**Felis catus ALDH7A1 (aldehyde dehydrogenase (NAD(+))) [A0ABI7ZYH5]**

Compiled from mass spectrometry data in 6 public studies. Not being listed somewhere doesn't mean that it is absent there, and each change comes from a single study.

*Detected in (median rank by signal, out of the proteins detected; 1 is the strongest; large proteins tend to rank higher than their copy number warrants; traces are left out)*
* oocytes: no. 18 of 3200 (1 study)
* renal cortex: no. 100 of 2600 (1 study)
* renal medulla: no. 150 of 2400 (1 study)
* skeletal muscle: no. 370 of 2100 (1 study)
* brain: no. 320 of 1300 (1 study)
* connective tissue: no. 470 of 1800 (1 study)
* heart: no. 320 of 530 (1 study)
* blood serum: no. 640 of 1600 (1 study)